Ubiquinone

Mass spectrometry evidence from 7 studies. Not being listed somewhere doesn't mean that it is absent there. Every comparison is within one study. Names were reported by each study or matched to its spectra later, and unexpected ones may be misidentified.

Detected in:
blood plasma (Mus musculus); 3 studies
HT-1080 cells (Homo sapiens); 1 study
heart (Mus musculus); 1 study
heart ventricle (Mus musculus); 1 study

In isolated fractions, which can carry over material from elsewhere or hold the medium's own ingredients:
skeletal muscle, mitochondria (Homo sapiens); 1 study
kidney cortex, mitochondria (Rattus norvegicus); 1 study

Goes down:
dnPI3K transgene (homozygous) vs non-transgenic, females, in atria of approximately 20-week-old female FVB/N mice: 2x (n=10)
dnPI3K transgene (heterozygous) vs non-transgenic, females, in atria of approximately 20-week-old female FVB/N mice: 1.6x (n=10)
dnPI3K transgene (homozygous) vs non-transgenic, males, in atria of approximately 20-week-old male FVB/N mice: 1.8x (n=7)
dilated cardiomyopathy vs non-transgenic, both on standard chow, in ventricles of 26-week-old female mice: 2.6x (n=8)
dilated cardiomyopathy vs non-transgenic, both on standard chow, in ventricles of 26-week-old male mice: 2.2x (n=7)